Escherichia coli pyrC – Dihydroorotase

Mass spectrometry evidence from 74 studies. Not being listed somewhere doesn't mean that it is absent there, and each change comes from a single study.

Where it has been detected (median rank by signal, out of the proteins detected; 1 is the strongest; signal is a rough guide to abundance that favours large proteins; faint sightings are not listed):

- biofilm: no. 200 of 2100 (2 studies, 120 to 290)
- cultured cells: no. 490 of 1700 (64 studies, middle half 340 to 680)
- cultured cells (Escherichia coli with Eggerthella lenta): no. 440 of 1300 (1 study)
- cultured cells (Escherichia coli with Escherichia phage hildybeyeler): no. 860 of 2400 (1 study)
- cultured cells (Escherichia coli with Escherichia virus T7): no. 930 of 2700 (1 study)
- SNU-C5 cells (Homo sapiens with Escherichia coli): no. 5900 of 9100 (1 study)

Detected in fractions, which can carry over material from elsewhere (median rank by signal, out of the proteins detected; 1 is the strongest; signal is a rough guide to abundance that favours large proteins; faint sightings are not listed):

- cultured cells, soluble fraction: no. 100 of 2100 (1 study)
- culture medium (Escherichia phage lambda with Escherichia coli): no. 110 of 1500 (1 study)
- cultured cells, protein aggregates: no. 310 of 2400 (1 study)
- cultured cells, insoluble fraction: no. 300 of 2100 (1 study)

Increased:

- L31 deletion vs wild type [Escherichia coli K-12 MG1655 cells]: 1.7-fold (n=3)
- pta mutant vs wild type [Escherichia coli cells]: 1.5-fold (n=3)
- 90 min outgrowth vs stationary phase (0 min) [Escherichia coli K-12 cells growing in LB]: 2.7-fold (n=2)
- exponential phase vs lag phase [Escherichia coli K-12 DH5α cells grown in M9LB medium]: 1.4-fold (n=3)
- RNase digestion vs no RNase [OOPS interphase (protein-RNA adducts) from UV-cross-linked Escherichia coli cells]: 2-fold (n=4)
- lon E240K suppressor vs rnpA49 parent, both at 30 C [Escherichia coli K-12 MG1655 cultures]: 1.5-fold (n=2)
- lon E240K suppressor vs rnpA49 parent, both at 40 C [Escherichia coli K-12 MG1655 cultures]: 1.5-fold (n=2)
- 5x rnpA49 amplification vs rnpA49 parent, both at 30 C [Escherichia coli K-12 MG1655 cultures]: 1.5-fold (n=2)
- 5x rnpA49 amplification vs rnpA49 parent, both at 40 C [Escherichia coli K-12 MG1655 cultures]: 1.5-fold (n=2)
- tolC ybjP double deletion vs wild type, exponential phase [Escherichia coli BW25113 cells grown in Mueller Hinton broth, exponential phase]: 1.5-fold (n=3)

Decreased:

- editing-deficient IleRS vs wild-type IleRS, both with clpB deletion and valine added [Escherichia coli K-12 cells]: 1.5-fold (n=4)
- valine added vs no addition, editing-deficient IleRS with clpB deletion [Escherichia coli K-12 cells]: 1.6-fold (n=4)
- human serum vs RPMI medium, 2 h [Escherichia coli clinical strain B36 cells]: 1.9-fold (n=6)
- human serum vs RPMI medium, 2 h [Escherichia coli clinical strain MS14387 cells]: 1.7-fold (n=6)
- aerobic vs anaerobic growth, wild type [Escherichia coli K-12 MG1655 cells grown in MOPS glucose minimal medium]: 1.9-fold (n=3)
- rpoB H526Y mutant vs wild type [Escherichia coli MG1655 cultures grown to mid-log phase]: 1.8-fold (n=3)
- early stationary phase vs exponential phase [Escherichia coli K-12 DH5α cells grown in M9LB medium]: 1.3-fold (n=3)
- mnmA deletion vs wild type [Escherichia coli BW25113 cells grown anaerobically in LB with nitrate]: 1.6-fold (n=3)

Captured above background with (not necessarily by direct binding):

- probe A-PM-P2 10 µM vs DMSO [probe-labelled Escherichia coli K-12 cells, avidin pull-down]: 2.9-fold (n=4)
- probe A-PM-P2 50 µM vs DMSO [probe-labelled Escherichia coli K-12 cells, avidin pull-down]: 7.9-fold (n=4)
- DXPS-ABP 1 adduct pull-down vs biotin control [pull-downs from Escherichia coli MG1655 lysate with immobilized DXPS-ABP 1 adducts]: 6.7-fold (n=3, technical repeats)

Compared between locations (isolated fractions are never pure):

- outer membrane vesicles vs parent whole bacteria [Escherichia coli cultured cells]: 7-fold lower (n=3)